== Pseudomonas aeruginosa Cytochrome b561 bacterial/Ni-hydrogenase domain-containing protein (PA3575) ==

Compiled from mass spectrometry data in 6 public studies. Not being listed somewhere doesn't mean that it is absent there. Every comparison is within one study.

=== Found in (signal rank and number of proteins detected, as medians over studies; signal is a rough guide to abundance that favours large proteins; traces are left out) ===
cultured cells (Pseudomonas aeruginosa with Pseudomonas phage WCHPA-P1)	#1600 of 3400 (1 study)
cultured cells	#2000 of 3800 (5 studies, 1600 to 2900)

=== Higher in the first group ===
Pseudomonas aeruginosa clinical isolate LESB58 grown in cation-adjusted Mueller-Hinton broth; carbenicillin (4 h) vs untreated 4 h control: 1.6x (n=4)
Pseudomonas aeruginosa cultured in LB medium to early stationary phase; oxaborole-resistant mutant 5 vs wild type: 2.1x (n=4)
Pseudomonas aeruginosa cultured in LB medium to early stationary phase; oxaborole-resistant mutant 7 vs wild type: 1.7x (n=4)
Pseudomonas aeruginosa cultured in LB medium to early stationary phase; oxaborole-resistant mutant 10 vs wild type: 2.2x (n=4)
Pseudomonas aeruginosa cultured in LB medium to early stationary phase; oxaborole-resistant mutant 11 vs wild type: 2.6x (n=4)

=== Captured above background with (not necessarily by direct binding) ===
streptavidin enrichments of D3 probe-labelled proteins from Pseudomonas aeruginosa PAO1 cells; 100 µM D3 probe enrichment vs DMSO: 2.5x (n=4)